**Chmp1b, Charged multivesicular body protein 1B, Rattus norvegicus**

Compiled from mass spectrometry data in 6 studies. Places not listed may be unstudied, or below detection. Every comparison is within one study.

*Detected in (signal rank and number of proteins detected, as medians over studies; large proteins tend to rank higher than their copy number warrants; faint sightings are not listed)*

• oligodendrocyte precursor cells | #950 of 3400 (1 study)
• INS-1E cells | #1500 of 6300 (2 studies, 1000 to 2000)
• cardiomyocytes | #2000 of 4000 (1 study)
• R28 cells | #2000 of 4200 (1 study)
• heart | #3000 of 6700 (1 study)

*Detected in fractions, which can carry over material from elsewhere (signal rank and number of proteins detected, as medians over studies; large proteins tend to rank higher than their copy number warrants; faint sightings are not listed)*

• INS-1E cells, cytoplasm | #930 of 6800 (1 study)

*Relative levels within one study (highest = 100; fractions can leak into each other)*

• fractions of INS-1E cells: cytoplasm 100, whole 28, nucleus 4, membranes 3

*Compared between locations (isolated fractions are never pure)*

• Rattus norvegicus INS-1E cells; cytoplasm vs total lysate: 2.5-fold higher (n=3)
• Rattus norvegicus INS-1E cells; membrane fraction vs total lysate: 12-fold lower (n=3)
• Rattus norvegicus INS-1E cells; nucleus vs total lysate: 7-fold lower (n=3)